Mycobacterium tuberculosis tkt, Transketolase

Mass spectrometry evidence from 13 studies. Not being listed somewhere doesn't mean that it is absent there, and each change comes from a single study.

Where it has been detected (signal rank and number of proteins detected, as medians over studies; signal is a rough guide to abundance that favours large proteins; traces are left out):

cultured cells — rank 180 of 2000 (11 studies, middle half 79 to 290)

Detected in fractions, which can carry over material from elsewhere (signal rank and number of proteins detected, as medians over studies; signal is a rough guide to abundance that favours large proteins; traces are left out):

cultured cells, culture medium — rank 110 of 760 (2 studies, 83 to 140)
cultured cells, inner membrane domain — rank 100 of 570 (1 study)

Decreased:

acid stress pH 4.5 vs pH 6.5 [culture filtrate of Mycobacterium tuberculosis clinical isolate S169 cultures]: 4.7× (n=3)